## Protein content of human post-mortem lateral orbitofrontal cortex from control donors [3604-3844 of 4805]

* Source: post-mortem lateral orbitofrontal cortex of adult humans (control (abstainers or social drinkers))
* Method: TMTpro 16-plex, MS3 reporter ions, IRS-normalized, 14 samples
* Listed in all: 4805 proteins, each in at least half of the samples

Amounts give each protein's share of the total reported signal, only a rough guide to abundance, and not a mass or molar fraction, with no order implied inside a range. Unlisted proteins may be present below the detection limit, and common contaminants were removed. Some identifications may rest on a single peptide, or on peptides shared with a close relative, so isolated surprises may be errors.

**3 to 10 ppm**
* AASS
* ABCC8
* ABCD2
* ACSS2
* AKR1B15
* AMPD3
* AMT
* ANKH
* ANKRD13D
* ANKRD28
* APC
* ARC
* ARHGEF6
* ARRB2
* ASNS
* ATP5MK
* ATXN2
* ATXN3
* BABAM1
* BAX
* BTN3A3
* C12orf57
* C1QL3
* C2orf88
* CACNG2
* CARS2
* CAVIN3
* CCDC51
* CCDC85A
* CD151
* CD63
* CDK14
* CELF1
* CENPV
* CEP104
* CHD1
* CHERP
* CHM
* CLCC1
* CNK3/IPCEF1
* CNR1
* COPG2
* COQ7
* CPEB3
* CSNK1E
* CTH
* CYB5R2
* DBNDD1
* DCDC1
* DCPS
* DGKG
* DGKQ
* DHRS11
* DNAJB14
* DPM3
* EDIL3
* EFL1
* EFR3A
* EHD4
* EIF2B3
* EPB41L4B
* EPHA5
* EPHB6
* FAAH
* FAM177A1
* FAM210B
* FBLN1
* FBXO44
* FHL2
* FHL3
* FNBP1L
* FNTA
* FTL
* GCLM
* GDE1
* GHDC
* GJB6
* GLRX2
* GMPPB
* GNAT2
* GOSR2
* GRSF1
* GSTM1
* GTF2A1
* HCCS
* HDAC6
* HDDC3
* HERC1
* HMGB2
* HTRA1
* HYI
* ITCH
* ITGA6
* ITIH4
* ITPR2
* KANK4
* KCTD21
* KLC4
* KPNA6
* LACTB2
* LAMB1
* LCLAT1
* LPCAT1
* LPCAT4
* LPP
* LRFN1
* LRRFIP1
* LRRTM1
* LUC7L3
* MAP3K5
* MAPK8IP1
* MAPK9
* MCM4
* METAP1
* MFSD4A
* MMP24OS
* MMS19
* MON2
* MPDZ
* MRPL15
* MRPL24
* MRPL53
* MRPS2
* MSRA
* MTMR6
* MVB12B
* MYADM
* MYH2
* MYRIP
* NAPRT
* NCLN
* NETO2
* NEU3
* NMT2
* NPC1
* NTNG2
* NUP188
* OXSM
* PALS1
* PBLD
* PCM1
* PDE8B
* PDZD11
* PJA2
* PKIA
* PKIG
* PLA2G6
* PLEKHA5
* PLPPR4
* PLSCR4
* PMP2
* POMGNT2
* PPM1L
* PPOX
* PPP1CA
* PPP1R1B
* PPP2R2C
* PREB
* PRKAB2
* PRKCI
* PRPF31
* PRR36
* PRRT1
* PRTFDC1
* PSPH
* PTBP1
* PTPMT1
* PURG
* QPRT
* RAB22A
* RABL3
* RBM12
* RFTN2
* RIC8A
* RIMS2
* RINT1
* RLBP1
* RNF11
* RNF126
* ROBO2
* RPRD1B
* RTL8C
* RTN4R
* S1PR1
* SCLY
* SEC63
* SELENOM
* SEPHS1
* SH2B1
* SKIC2
* SLC14A1
* SLC22A23
* SLC25A20
* SLITRK5
* SMC3
* SMCR8
* SNAP47
* SNRNP40
* SNRPF
* SPECC1L
* SPIRE1
* SPON1
* SRRM2
* STAT5B
* STAT6
* STX16
* STX6
* SUPT16H
* TARS2
* TBL1XR1
* TBRG4
* TCEA1
* TENM4
* THYN1
* TIAL1
* TIMP2
* TK2
* TMEM132A
* TMEM33
* TMEM70
* TMOD3
* TMX2
* TNKS1BP1
* TRAPPC2L
* TSTD1
* TTC5
* TTPAL
* TTYH2
* TUBGCP2
* UBE2H
* UBLCP1
* VKORC1L1
* VPS25
* VPS26C
* VPS4B
* WASHC3
* WDR45
* YIPF5
* YLPM1
* ZNF638
* ZSCAN18